== Sus scrofa PTGES3 (Prostaglandin E synthase 3) ==

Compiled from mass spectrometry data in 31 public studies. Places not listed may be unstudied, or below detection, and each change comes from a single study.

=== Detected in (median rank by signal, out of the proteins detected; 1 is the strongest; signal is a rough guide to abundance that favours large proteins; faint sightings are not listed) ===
• pancreatic ductal organoids; rank 290 of 8300 (1 study)
• cerebral cortex; rank 320 of 4600 (1 study)
• distal colon; rank 300 of 3200 (1 study)
• proximal colon; rank 330 of 3500 (1 study)
• granulosa cells; rank 340 of 3700 (2 studies, 270 to 420)
• caudate nucleus; rank 450 of 5100 (1 study)
• peripheral blood mononuclear cells; rank 340 of 2800 (1 study)
• lung; rank 530 of 4600 (1 study)
• airway leukocytes; rank 400 of 2400 (1 study)
• cecum; rank 480 of 3500 (1 study)
• jejunum (Sus scrofa domesticus with Porcine epidemic diarrhea virus); rank 300 of 1300 (1 study)
• jejunum; rank 320 of 1300 (1 study)
• endometrium; rank 630 of 5100 (1 study)
• left atrium; rank 680 of 5200 (1 study)
• longissimus dorsi muscle; rank 660 of 5100 (1 study)
• liver; rank 580 of 3700 (2 studies, 220 to 940)
• sperm; rank 430 of 1800 (1 study)
• sperm; rank 430 of 1700 (1 study)
• pancreas; rank 870 of 6500 (2 studies, 810 to 940)
• lung; rank 710 of 4200 (2 studies, 650 to 770)
• right atrium; rank 810 of 5200 (1 study)
• stomach fundus; rank 620 of 2400 (1 study)
• right ventricle; rank 910 of 5000 (1 study)
• lung lower lobe; rank 800 of 3200 (1 study)
• left ventricle; rank 1000 of 5000 (1 study)
• lung upper lobe; rank 830 of 2900 (1 study)
• heart left ventricle; rank 750 of 2400 (2 studies, 740 to 770)
• skeletal muscle; rank 930 of 3000 (1 study)
• jejunum; rank 1100 of 3500 (1 study)
• kidney; rank 1100 of 3300 (1 study)
• IPEC-J2 cells (Sus scrofa with Salmonella enterica); rank 900 of 2100 (1 study)
• IPEC-J2 cells; rank 900 of 2000 (1 study)
• heart; rank 1000 of 2400 (1 study)
• anterior pituitary cells; rank 1800 of 6400 (1 study)
• stomach pylorus; rank 1300 of 3000 (1 study)
• duodenum; rank 1400 of 3500 (1 study)
• artery; rank 1100 of 2100 (1 study)
• fermented sausage (Sus scrofa with Lactococcus lactis); rank 1200 of 1900 (1 study)
• ileum; rank 1600 of 3300 (1 study)
• vocal fold; rank 1100 of 1600 (1 study)
• breast; rank 1300 of 2200 (1 study)

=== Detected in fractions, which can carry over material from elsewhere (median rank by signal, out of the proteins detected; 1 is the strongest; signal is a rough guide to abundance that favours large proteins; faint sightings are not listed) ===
• small intestine, decellularized extracellular matrix; rank 83 of 320 (1 study)
• small intestine, extracellular matrix; rank 170 of 700 (1 study)